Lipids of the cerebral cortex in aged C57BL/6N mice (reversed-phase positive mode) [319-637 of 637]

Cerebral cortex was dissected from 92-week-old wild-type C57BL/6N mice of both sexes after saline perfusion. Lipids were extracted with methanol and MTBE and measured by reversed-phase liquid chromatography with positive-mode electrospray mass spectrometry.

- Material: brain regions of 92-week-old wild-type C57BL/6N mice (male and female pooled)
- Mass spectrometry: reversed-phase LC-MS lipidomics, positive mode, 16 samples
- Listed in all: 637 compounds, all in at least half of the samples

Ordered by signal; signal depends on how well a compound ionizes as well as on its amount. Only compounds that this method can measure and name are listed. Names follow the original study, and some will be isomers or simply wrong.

rank	name
319	Sphingosine 20:1
320	HexCer 18:2;O2/18:0
321	DG 16:0_18:2
322	PC 35:2
323	HexCer 18:1;O2/26:1
324	TG 16:0_22:6_22:6
325	PE P-18:0_24:5 or PE O-18:1_24:5
326	PC 40:3
327	PC 36:0
328	PC 39:2
329	PE 44:11
330	PC 41:6
331	PE P-39:2 or PE O-39:3
332	PE 37:1
333	SM 40:0;O2
334	SM 18:2;O2/20:0
335	PS 42:2
336	TG 18:0_18:1_18:1
337	LPE O-16:1 or LPE P-16:0
338	TG 16:0_18:0_20:1
339	LPC 15:0
340	DG 18:1_18:2
341	PC 32:0
342	SHexCer 18:1;O2/20:0;O
343	PC 22:1_18:2
344	DG 20:1_20:4
345	PE O-36:4 or PE P-36:3
346	TG 16:0_18:0_20:4
347	TG 16:0_18:1_18:2
348	CAR 16:1
349	HexCer 18:0;O2/24:0
350	PC 14:0_22:6
351	PE 18:1_22:1
352	TG 14:0_16:0_18:1
353	DG 22:0_18:1
354	PC 22:0_20:4
355	PE O-35:2 or PE P-35:1
356	DG 18:1_22:1
357	LPC 18:2
358	SHexCer 18:1;O2/22:1;O
359	PE 40:3
360	HexCer 18:1;O2/19:0
361	TG 16:0_18:1_20:4
362	TG 16:0_16:1_18:1
363	PE 38:7
364	SM 18:2;O2/16:0
365	PE O-34:0
366	Cer 18:1;O2/21:0
367	PC 39:4
368	SM 41:2;O2
369	Cer 18:2;O2/21:0
370	PC 37:5
371	SHexCer d36:2
372	DG 16:0_20:3
373	PC O-30:7 or PC P-30:6
374	Cer 37:1;O2
375	TG 18:0_18:1_18:2
376	PS 42:1
377	PC 56:6
378	PC 32:3
379	TG 16:0_20:4_22:6
380	DG 18:1_24:1
381	TG 16:0_16:0_20:4
382	SHexCer 18:1;O2/18:0;O
383	PC P-34:2 or PC O-34:3
384	TG 16:0_22:4_22:6
385	PC 16:0_22:0
386	PC 33:1
387	PC O-55:6 or PC P-55:5
388	PC 44:7
389	SM 44:2;O2
390	PS 38:6
391	HexCer 18:0;O2/23:0
392	PE P-18:1_24:1 or PE O-18:2_24:1
393	PC 60:6
394	LPC 16:1
395	PI 40:4
396	SHexCer 18:1;O2/23:1
397	SM 32:1;O2
398	PC 14:0_14:0
399	PG 38:6
400	PC 41:7
401	PC 52:4
402	PC 37:6
403	SM 34:1;O3
404	HexCer 18:0;O2/22:1
405	PI 37:4
406	PC 35:4
407	PC 43:5
408	PC 54:5
409	PC 15:0_18:2
410	PE P-39:1 or PE O-39:2
411	PS 41:1
412	PE O-32:0
413	SM 42:4;O2
414	LPE 17:0
415	DG 24:0_18:1
416	PE 36:0
417	SM 36:3;O2
418	PI 40:7
419	PC 37:7
420	DG 17:0_20:4
421	TG 18:0_18:1_22:6
422	PE 42:5
423	DG 18:1_22:4
424	PC 24:0_20:4
425	PE 36:5
426	HexCer 18:0;O2/18:0
427	TG 56:0
428	BMP 18:1_22:6
429	PC 15:0_20:4
430	PI 36:2
431	PG 38:5
432	TG 18:0_18:0_22:6
433	LPE 16:1
434	PE 22:0_18:1
435	CAR 20:1
436	PC 41:3
437	DG 32:1
438	PC 35:3
439	PS 36:3
440	PC O-39:2 or PC P-39:1
441	PC 37:4
442	PC 52:6
443	PS 42:6
444	PC 44:8
445	PE 46:12
446	TG 16:0_18:1_22:0
447	PC O-36:6 or PC P-36:5
448	PI 38:1
449	PC 46:10
450	PC 39:7
451	TG 18:0_18:1_20:4
452	PC 24:1_18:2
453	LPC 20:0
454	TG 56:5
455	PC 24:0_18:2
456	PC 43:2
457	CAR 18:2
458	TG 18:1_18:1_18:2
459	SM 33:1;O2
460	PE 46:10
461	SHexCer 18:0;O2/24:1
462	TG 44:0
463	PS 42:4
464	HexCer 18:0;O2/20:0
465	PC 16:0_9:0;CHO
466	PC 17:1_18:2
467	PC 29:0
468	TG 46:1
469	DG 20:0_20:4
470	PC 37:3
471	TG 18:0_22:6_22:6
472	DG 17:0_18:1
473	Cer 18:1;O2/22:0
474	PI 40:8
475	PS 39:6
476	CAR 22:6
477	Cer 18:1;O2/24:0
478	HexCer 18:1;O2/26:0
479	PC 58:12
480	BMP 20:4_20:4
481	PS 34:2
482	TG 14:0_16:0_18:2
483	TG 16:0_17:0_18:0
484	LPC 22:4
485	TG 18:0_18:0_20:4
486	PE 41:7
487	PI 38:3
488	LPC 20:1
489	Sphinganine 20:0
490	PC 54:7
491	LPE 20:0
492	SHexCer 18:1;O2/26:1
493	PC O-40:5 or PC P-40:4
494	CAR 12:0
495	LPE 18:2
496	HexCer d44:2
497	PC 60:7
498	TG 18:1_18:1_22:6
499	CE 22:6
500	CAR 14:1
501	CE 20:4
502	LPE 24:4
503	TG 14:0_15:0_16:0
504	TG 15:0_18:2_18:2
505	SM 40:4;O3
506	LPE 20:3
507	PI-Cer d40:0;O
508	LPC 19:0
509	PC 56:7
510	PC 43:1
511	PC 52:5
512	PC 42:4
513	Cer 18:0;O2/24:1
514	SM 18:0;O2/23:0
515	TG 16:0_18:2_22:6
516	PC 58:10
517	LPC 24:0
518	TG 49:1
519	CAR 20:0
520	DG 23:0_18:1
521	HexCer d46:4
522	PC 56:10
523	PC 43:4
524	TG 53:1
525	PC O-38:0
526	HexCer 17:1;O3/24:0;O
527	LPE 22:1
528	LPC 22:0
529	SHexCer 18:0;O2/24:0
530	LPE 20:2
531	PE O-39:1 or PE P-39:0
532	LPC 20:3/0:0
533	PC O-35:7 or PC P-35:6
534	DG 34:2
535	TG 18:1_20:4_22:6
536	LPC 24:6
537	PC 44:9
538	TG 58:1
539	TG 18:0_20:4_20:4
540	LPE 24:6
541	TG 18:1_18:2_18:2
542	LPC 14:0
543	CAR 17:0
544	Cer 18:0;O2/22:0
545	LPC 22:1
546	Cer 18:1;O2/24:3
547	PC 60:12
548	PC 17:0
549	TG 14:0_16:1_20:4
550	HexCer 41:2;O2
551	LPC O-16:1
552	TG 16:0_18:2_18:2
553	TG 15:0_16:0_18:2
554	TG 46:2
555	TG 16:0_17:0_18:1
556	TG 18:1_18:2_22:6
557	PC O-29:6 or PC P-29:5
558	SHexCer 18:1;O2/16:0
559	PE O-36:0
560	TG 18:1_18:1_22:0
561	TG 16:0_18:2_20:5
562	Cer 20:1;O2/24:1
563	TG 16:0_18:1_22:5
564	LPC 24:1
565	TG 47:0
566	TG 16:0_18:1_22:4
567	TG 44:1
568	TG 42:0
569	DG 16:0_22:6
570	PC 46:12
571	PI 36:5
572	CL 34:1_36:2
573	PC 44:6
574	PC 35:5
575	PS 44:9
576	LPE 24:5
577	PC P-36:5 or PC O-36:6
578	TG 18:0_18:1_20:3
579	Sphinganine 24:0
580	CAR 22:4
581	PC O-25:6 or PC P-25:5
582	PC 40:8
583	CAR 15:2
584	LPC 23:0
585	PE 23:1
586	PC 56:4
587	TG 40:0
588	Cer 18:0;O2/24:0
589	TG 18:1_18:1_24:0
590	LPC O-18:2
591	LPC O-18:0
592	PC O-31:6 or PC P-31:5
593	TG 18:1_18:2_18:3
594	TG 18:1_22:6_22:6
595	PC 43:6
596	LPC O-18:1
597	TG 16:0_18:2_20:4
598	LPE 22:3
599	TG 18:1_18:1_22:4
600	LPE 22:2
601	TG 48:3
602	CE 18:4
603	PC 22:0_20:3
604	PS 24:0_18:1
605	PC 58:11
606	Cer 18:2;O2/24:0
607	LPC 20:2
608	PC 45:7
609	CAR 10:0
610	PC 46:7
611	LPE 26:6
612	DG 18:2_18:2
613	TG 56:4
614	Cer 18:0;O2/23:0
615	TG 52:5
616	TG 15:0_16:1_18:2
617	TG 16:0_18:2_18:3
618	Cer 18:1;O2/26:0
619	Sphinganine 25:0
620	TG 18:1_18:2_22:0
621	TG 42:1
622	TG 17:0_18:1_18:1
623	TG 44:2
624	TG 50:3
625	TG 51:3
626	PC O-44:5 or PC P-44:4
627	PS 42:5
628	PE O-38:0
629	PE P-18:0_22:0 or PE O-18:1_22:0
630	TG 58:4
631	TG 18:0_18:1_20:1
632	PC 40:4
633	CL 32:0_36:2
634	PC 48:1
635	LPE 21:0
636	CE 20:5
637	TG 40:1